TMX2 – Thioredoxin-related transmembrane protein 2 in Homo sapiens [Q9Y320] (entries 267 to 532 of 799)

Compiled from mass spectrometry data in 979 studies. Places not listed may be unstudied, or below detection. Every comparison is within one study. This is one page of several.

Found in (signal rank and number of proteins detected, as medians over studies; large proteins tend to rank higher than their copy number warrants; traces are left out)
- U251 cells; #2200 of 5400 (3 studies, 1800 to 2900)
- bone marrow mesenchymal stromal cells; #2100 of 4800 (2 studies, 1900 to 2200)
- LX-2 cells; #2600 of 7300 (2 studies, 2200 to 2900)
- MM.1S cells; #2200 of 5600 (8 studies, middle half 1900 to 2600)
- neural stem cells; #2800 of 8400 (2 studies, 2300 to 3200)
- HT-1080 cells; #2100 of 5000 (5 studies, 1200 to 2200)
- left ventricle myocardium; #1500 of 2700 (1 study)
- fibroblasts; #2500 of 6800 (5 studies, 1500 to 4600)
- skin organoid epidermis; #2500 of 7100 (1 study)
- THP-1 cells; #2300 of 6000 (9 studies, middle half 2000 to 3100)
- ME-1 cells; #2300 of 5800 (1 study)
- WM239A cells; #2600 of 7200 (1 study)
- MOLM-13 cells; #2700 of 7600 (2 studies, 2100 to 3200)
- NCI-H929 cells; #2800 of 8500 (1 study)
- SIG-M5 cells; #2300 of 5800 (1 study)
- SF188 cells; #1600 of 2800 (1 study)
- stratum corneum; #1800 of 3500 (1 study)
- renal proximal tubular epithelial cells (Homo sapiens with BK polyomavirus); #2700 of 7500 (1 study)
- PSN1 cells; #2900 of 8900 (1 study)
- NCI-H2030 cells; #2500 of 6500 (2 studies, 1900 to 3000)
- pancreas; #2400 of 6200 (3 studies, 1100 to 3100)
- A549 cells (Homo sapiens with Severe acute respiratory syndrome coronavirus 2); #2000 of 4100 (4 studies, 1400 to 3100)
- BEAS-2B cells; #2200 of 5100 (2 studies, 1600 to 2900)
- kidney; #2200 of 5200 (2 studies, 2100 to 2400)
- iPSC-derived cardiac cells; #2600 of 6800 (1 study)
- AC16 cells; #2500 of 6500 (2 studies, 2300 to 2700)
- glioblastoma stem cells; #1500 of 2500 (1 study)
- H460 cells; #2500 of 6500 (1 study)
- SK-BR-3 cells; #2300 of 5600 (3 studies, 1400 to 3500)
- dermal fibroblasts; #2400 of 5700 (9 studies, middle half 1800 to 2700)
- articular chondrocytes; #2700 of 7200 (1 study)
- OVCAR-8 cells; #2500 of 6600 (1 study)
- HCT116 cells; #2400 of 5900 (24 studies, middle half 2200 to 3000)
- amniotic fluid cells; #1600 of 2700 (1 study)
- myotubes; #1900 of 3700 (2 studies, 1600 to 2200)
- renal proximal tubular epithelial cells; #2700 of 7500 (1 study)
- Ishikawa cells; #2300 of 5400 (2 studies)
- MCF-7 cells; #2500 of 6400 (19 studies, middle half 2200 to 2800)
- CHLA-266 cells; #1700 of 2700 (1 study)
- HGEK-16 gingival keratinocytes (Homo sapiens with Aggregatibacter aphrophilus); #1800 of 3300 (1 study)
- A549-hACE2 cells; #2600 of 6700 (1 study)
- induced neurons; #2600 of 6700 (4 studies, 1900 to 3700)
- enteroids; #2500 of 6300 (1 study)
- right ventricle myocardium; #1600 of 2600 (1 study)
- KM12L4a cells; #2400 of 5600 (1 study)
- hepatocytes; #2200 of 4800 (4 studies, 1700 to 2300)
- H1688 cells; #1500 of 2200 (1 study)
- RERF-LC-KJ cells; #1800 of 3300 (1 study)
- cultured adipocytes; #2500 of 6000 (1 study)
- OCI cells; #1700 of 2900 (1 study)
- mobilized peripheral blood CD34+ cells; #2900 of 8300 (1 study)
- A549-hACE2 cells (Homo sapiens with Severe acute respiratory syndrome coronavirus 2); #2600 of 6700 (1 study)
- HCT-15 cells; #2500 of 5900 (2 studies, 1500 to 3400)
- BT-549 cells; #2700 of 7200 (2 studies, 2500 to 3000)
- HGEK-16 gingival keratinocytes (Homo sapiens with Aggregatibacter aphrophilus with Aggregatibacter actinomycetemcomitans); #1900 of 3300 (1 study)
- stem cell-derived cerebral organoids; #2400 of 5600 (1 study)
- Merkel cell carcinoma xenograft tumor (Homo sapiens with Mus musculus); #3300 of 11000 (1 study)
- temporal artery; #2100 of 4200 (1 study)
- liver spheroids; #2500 of 5900 (1 study)
- low-grade serous ovarian cancer cells; #1900 of 3400 (1 study)
- SNU-C5 cells (Homo sapiens with Escherichia coli); #3100 of 9100 (1 study)
- HUVEC-CS cells; #2500 of 5900 (1 study)
- SGBS preadipocytes; #1700 of 2600 (1 study)
- interventricular septum; #2400 of 5400 (1 study)
- iPSC-derived astrocytes (Homo sapiens with JC polyomavirus); #2800 of 7600 (1 study)
- SCC-25 cells; #1900 of 3300 (1 study)
- colon goblet cells; #2700 of 6800 (1 study)
- liver metastasis; #2700 of 7000 (1 study)
- blood outgrowth endothelial cells; #3000 of 8300 (1 study)
- OVSAHO cells; #2300 of 5000 (1 study)
- intestinal organoid monolayers (Homo sapiens with microbial community); #2600 of 6300 (1 study)
- acute myeloid leukemia cells; #2100 of 4300 (1 study)
- T2 cells; #2200 of 4700 (1 study)
- colon; #2500 of 5600 (2 studies, 2300 to 2600)
- skeletal muscle; #1900 of 3200 (5 studies, 1200 to 2300)
- HFFF-TERT fibroblasts (Homo sapiens with human cytomegalovirus); #2800 of 7300 (1 study)
- lymphoma cell lines; #3200 of 9100 (1 study)
- HMy2.C1R cells; #2900 of 7700 (1 study)
- jejunal mucosa; #2700 of 6400 (1 study)
- soleus muscle; #2000 of 3600 (1 study)
- peripheral blood leukocytes; #2100 of 4100 (1 study)
- cardiac fibroblasts; #2100 of 3900 (1 study)
- monocyte-derived macrophages; #2500 of 5800 (5 studies, 1500 to 3300)
- exocrine pancreas parenchyma; #2600 of 5900 (1 study)
- CCRF-CEM cells; #2000 of 3600 (1 study)
- THP-1 macrophages; #2500 of 5500 (6 studies, 1400 to 3000)
- dermal microvascular endothelial cells; #2700 of 6700 (2 studies, 1200 to 4200)
- PEER cells; #2000 of 3400 (1 study)
- bone marrow mesenchymal stem cells; #2500 of 5500 (2 studies)
- MDA-MB-231 cells; #2300 of 4900 (26 studies, middle half 2000 to 2600)
- prefrontal cortex; #3100 of 8500 (1 study)
- colon mucosa; #2300 of 4600 (2 studies)
- Ramos cells; #2500 of 5500 (4 studies, 1600 to 4300)
- SNU-C5 cells; #3000 of 8000 (1 study)
- brain endothelial cells; #3100 of 8500 (1 study)
- BE(2)-C cells; #2900 of 7400 (1 study)
- muscle-tendon tissue; #1900 of 3000 (1 study)
- H4 neuroglioma cells; #2000 of 3500 (1 study)
- AGS cells; #2500 of 5300 (3 studies, 2000 to 2700)
- medulla oblongata; #1800 of 2900 (1 study)
- NALM-6 cells; #3100 of 8100 (1 study)
- Ewing sarcoma xenograft tumors (Homo sapiens with Mus musculus); #2500 of 5600 (1 study)
- testis; #2600 of 5700 (1 study)
- iPSC-derived astrocytes; #2800 of 6800 (4 studies, 2000 to 3700)
- patient-derived glioblastoma cells; #2200 of 4100 (1 study)
- A375 cells; #2600 of 5900 (10 studies, middle half 2500 to 2800)
- aortic smooth muscle cells; #2500 of 5300 (1 study)
- EOL-1 cells; #2600 of 5900 (1 study)
- OMM2.5 cells; #2000 of 3400 (1 study)
- medulloblastoma tumor; #3100 of 8300 (1 study)
- cancer cell lines; #2900 of 6900 (2 studies, 2600 to 3100)
- HepaRG cells; #1700 of 2400 (1 study)
- retinal pigment epithelium; #2900 of 7100 (1 study)
- KCNR cells; #3200 of 8700 (1 study)
- colorectal adenoma; #2500 of 5200 (2 studies, 2200 to 2800)
- iPSC-derived neurons; #2800 of 6800 (6 studies, 2300 to 3700)
- kidney endothelial cells; #3200 of 8500 (1 study)
- colorectal tumor; #2700 of 6100 (3 studies, 2500 to 2700)
- dermal lymphatic endothelial cells; #2400 of 4600 (1 study)
- macrophages; #2100 of 3600 (2 studies, 1500 to 2600)
- kidney cortex; #2700 of 6200 (1 study)
- AMO-1 cells; #2500 of 5300 (1 study)
- MIA PaCa-2 cells; #2700 of 6100 (7 studies, 2000 to 4200)
- LM2 cells; #3000 of 7400 (1 study)
- pancreatic stellate cells; #2300 of 4200 (1 study)
- iPS cells; #2200 of 3800 (4 studies, 1300 to 2300)
- HFFF-TERT fibroblasts (Homo sapiens with Human betaherpesvirus 5); #3000 of 7000 (2 studies, 2900 to 3100)
- SCaBER cells; #2600 of 5400 (1 study)
- cardiac endothelial cells; #3300 of 8400 (1 study)
- pericytes; #2900 of 6500 (1 study)
- SEM cells; #3200 of 8100 (1 study)
- liver; #2500 of 5000 (12 studies, middle half 2000 to 2900)
- OKF6/TERT1 cells; #2300 of 4100 (1 study)
- SUM159PT cells; #2700 of 5600 (5 studies, 1800 to 2800)
- hepatocyte spheroids; #2100 of 3400 (2 studies, 1900 to 2300)
- HGEK-16 gingival keratinocytes (Homo sapiens with Aggregatibacter actinomycetemcomitans); #2100 of 3300 (1 study)
- fibroblasts (Homo sapiens with Murine respirovirus); #3100 of 7300 (1 study)
- HFFF2 cells; #3000 of 6700 (1 study)
- jejunal enteroids; #3000 of 6700 (1 study)
- cytotrophoblast progenitor cells; #2000 of 2900 (1 study)
- OCI-AML2 cells; #2800 of 6100 (1 study)
- BJ-5ta cells; #2900 of 6400 (1 study)
- pancreatic tumor epithelium; #2000 of 3200 (1 study)
- OCI-AML5 cells; #2800 of 5900 (1 study)
- hTERT RPE-1 cells; #3100 of 7100 (3 studies, 390 to 4000)
- THP-1 macrophages (Homo sapiens with Vaccinia virus); #3100 of 7200 (1 study)
- MO3.13 cells; #2100 of 3200 (1 study)
- melanoma; #3100 of 7400 (2 studies, 2200 to 4000)
- double-positive cells; #2800 of 5800 (1 study)
- SiHa cells (Homo sapiens with Human papillomavirus type 16); #2300 of 3900 (1 study)
- OCI-AML3 cells; #2600 of 5100 (2 studies, 2500 to 2700)
- P12-ICHIKAWA cells; #2100 of 3300 (1 study)
- SaOS-2 cells; #3100 of 7000 (1 study)
- HPAC cells; #2900 of 6100 (1 study)
- SCC13 cells; #2400 of 4400 (1 study)
- giant cell tumor of bone cells; #3100 of 7000 (1 study)
- skeletal muscle myotubes; #2200 of 3400 (2 studies, 1900 to 2400)
- MelJuSo cells; #3000 of 6700 (1 study)
- liver endothelial cells; #3400 of 8400 (1 study)
- embryoid bodies; #3200 of 7200 (1 study)
- RPE1 cells; #2700 of 5100 (2 studies, 2200 to 3100)
- iPSC-derived cortical neurons; #2800 of 5500 (2 studies)
- temporal cortex; #2600 of 4800 (2 studies, 2500 to 2700)
- coronary artery smooth muscle cells; #2300 of 3800 (1 study)
- iPSC-derived neural cells; #3400 of 8300 (1 study)
- neurons; #2900 of 5800 (1 study)
- LM3 cells; #2800 of 5300 (1 study)
- iPSC-derived microglia; #3100 of 6700 (2 studies, 2000 to 4300)
- transplanted colon organoids; #3100 of 6700 (1 study)
- aortic endothelial cells; #3500 of 8600 (1 study)
- oral squamous cell carcinoma; #2600 of 4600 (1 study)
- HPB-ALL cells; #2200 of 3200 (1 study)
- ALL-SIL cells; #2200 of 3300 (1 study)
- EA.hy926 cells; #3400 of 7900 (2 studies, 2400 to 4400)
- lung endothelial cells; #3500 of 8500 (1 study)
- entorhinal cortex; #2700 of 4800 (1 study)
- OV81.2 cells; #3300 of 7200 (1 study)
- intracellular in epithelial cells (Pseudomonas aeruginosa with Homo sapiens); #2500 of 4200 (1 study)
- 143B cells; #2600 of 4500 (1 study)
- prostate cancer organoids; #3200 of 7100 (1 study)
- SCC61 cells; #2200 of 3300 (1 study)
- MDA-MB-231-LM2 cells; #2900 of 5600 (1 study)
- bronchial epithelial cells; #2600 of 4600 (2 studies, 1700 to 3500)
- JSQ-3 cells; #2200 of 3300 (1 study)
- TEX cells; #3200 of 6800 (1 study)
- lentoid bodies; #3600 of 8700 (1 study)
- SK-N-BE(2) cells; #3200 of 6800 (2 studies, 2800 to 3600)
- breast; #3200 of 6600 (2 studies, 2400 to 4000)
- perirhinal cortex; #2700 of 4900 (1 study)
- rectal cancer; #2500 of 4000 (1 study)
- tumor; #3100 of 6200 (1 study)
- esophagus; #2700 of 4600 (4 studies, 1100 to 3700)
- HFF cells infected with parasites (Toxoplasma gondii with Homo sapiens); #2500 of 4000 (1 study)
- meibomian gland carcinoma cells; #2400 of 3800 (1 study)
- urothelial tumoroids; #2400 of 3800 (1 study)
- medulloblastoma; #3500 of 7700 (2 studies, 3100 to 3800)
- MUTZ-3 cells; #2500 of 4200 (1 study)
- lung tumor; #3200 of 6600 (3 studies, 1600 to 4300)
- SQ20B cells; #2200 of 3200 (1 study)
- CA1 region of hippocampus; #2900 of 5300 (1 study)
- iPSC-derived midbrain dopaminergic neurons; #3300 of 6800 (2 studies, 3100 to 3400)
- RKO cells; #3400 of 7100 (4 studies, 2800 to 3600)
- HMEC-1 cells; #2300 of 3300 (1 study)
- pericytes (Homo sapiens with Human immunodeficiency virus 1 with Severe acute respiratory syndrome coronavirus 2); #3200 of 6500 (1 study)
- intestinal epithelial cell monolayers; #3000 of 5500 (1 study)
- peripheral blood leukemia cells; #3000 of 5600 (3 studies, 2600 to 3600)
- occipital artery; #2600 of 4200 (1 study)
- astrocytes; #3000 of 5600 (1 study)
- iPSC-derived dopaminergic neurons; #3800 of 8800 (1 study)
- lung; #3400 of 7300 (4 studies, 1400 to 3900)
- RC-K8 cells; #3600 of 7800 (1 study)
- left atrium; #2900 of 5300 (1 study)
- Panc 10.05 cells; #3000 of 5500 (1 study)
- cortical organoids; #2800 of 4900 (4 studies, 2400 to 4100)
- sperm; #3300 of 6800 (2 studies, 3300 to 3400)
- cerebellum; #2500 of 3800 (3 studies, 2400 to 2700)
- SW480 and SW620 cells; #2500 of 3700 (1 study)
- cerebral organoids; #3400 of 6800 (5 studies, 2300 to 4000)
- colorectal cancer organoids; #3200 of 6300 (2 studies, 3200 to 3300)
- AML cells; #3100 of 5800 (4 studies, 2800 to 3500)
- monocytes; #2600 of 3900 (1 study)
- RS4;11 cells; #3100 of 5800 (1 study)
- colon organoids; #3600 of 7500 (1 study)
- pericytes (Homo sapiens with Severe acute respiratory syndrome coronavirus 2); #3300 of 6500 (1 study)
- WaGa cells (Homo sapiens with Merkel cell polyomavirus); #2700 of 4200 (1 study)
- pluripotent stem cell-derived neurons; #2600 of 4100 (1 study)
- peripheral blood mononuclear cells; #3200 of 6100 (4 studies, 2400 to 4300)
- umbilical vein endothelial cells; #3200 of 5900 (2 studies, 2500 to 4000)
- cervical squamous cell carcinoma cells; #3300 of 6300 (1 study)
- breast tumor; #2800 of 4600 (3 studies, 1700 to 3400)
- metastatic pancreatic ductal adenocarcinoma tumor; #3500 of 7000 (1 study)
- hESC-derived organoids; #3600 of 7200 (1 study)
- CD4+CCR6+ T cells; #3000 of 5000 (1 study)
- SK-N-SH cells (Homo sapiens with Severe acute respiratory syndrome coronavirus 2); #2900 of 4600 (1 study)
- A375R cells; #3200 of 5600 (1 study)
- ARPE-19 cells; #3400 of 6600 (2 studies, 3100 to 3800)
- EBC-1 cells; #3600 of 7100 (1 study)
- KURAMOCHI cells; #3000 of 5100 (1 study)
- NCI-H1568 cells; #3600 of 7200 (1 study)
- DKFZ-BT66 cells; #3200 of 5700 (1 study)
- HEK293 Flp-In cells; #3900 of 8400 (1 study)
- LP-1 cells; #3900 of 8100 (1 study)
- blastocyst; #3300 of 5800 (1 study)
- MKL-1 cells (Homo sapiens with Merkel cell polyomavirus); #2700 of 3900 (1 study)
- JeKo-1 cells; #3200 of 5500 (1 study)
- GSC456 glioblastoma stem cells; #3600 of 7000 (1 study)
- skin; #3100 of 5000 (4 studies, 2000 to 3200)
- cancer-associated fibroblasts; #3600 of 6700 (2 studies, 2900 to 4200)
- OCI-Ly1 cells; #3900 of 7900 (1 study)
- BT-20 cells; #3900 of 8100 (1 study)
- Huh7 xenograft tumor (Homo sapiens with Mus musculus); #2900 of 4400 (1 study)
- substantia nigra; #3100 of 5000 (2 studies, 2900 to 3300)
- hippocampus; #3100 of 5000 (2 studies, 2900 to 3300)
- HEL92.1.7 cells; #3400 of 5800 (1 study)
- SK-N-BE(2)-C cells; #3000 of 4700 (1 study)
- skin-derived mast cells; #2800 of 4100 (1 study)
- right atrium; #3200 of 5200 (2 studies)
- astrocytes (Homo sapiens with Severe acute respiratory syndrome coronavirus 2); #3300 of 5600 (1 study)
- telencephalic organoids; #3400 of 5900 (1 study)
- astrocytes (Homo sapiens with Human immunodeficiency virus 1 with Severe acute respiratory syndrome coronavirus 2); #3300 of 5600 (1 study)
- hippocampal graft (Homo sapiens with Mus musculus); #3900 of 7600 (1 study)
- MOLT-4 cells; #3300 of 5600 (2 studies, 3100 to 3500)
- A-498 cells; #3900 of 7400 (1 study)
- kidney tubules; #3200 of 5000 (1 study)
- pancreatic cancer cells; #3600 of 6300 (3 studies, 1400 to 3700)
- N/TERT keratinocytes; #3100 of 4700 (1 study)